== RAN binding protein 17 (RANBP17), Sus scrofa ==

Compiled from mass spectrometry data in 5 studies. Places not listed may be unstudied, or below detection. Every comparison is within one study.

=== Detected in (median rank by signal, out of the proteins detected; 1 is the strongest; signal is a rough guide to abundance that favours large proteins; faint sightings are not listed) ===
- pancreas  #1300 of 6900 (1 study)
- sperm  #720 of 1700 (1 study)
- sperm  #870 of 1800 (1 study)
- endometrium  #1900 of 5100 (1 study)
- liver  #3700 of 5600 (1 study)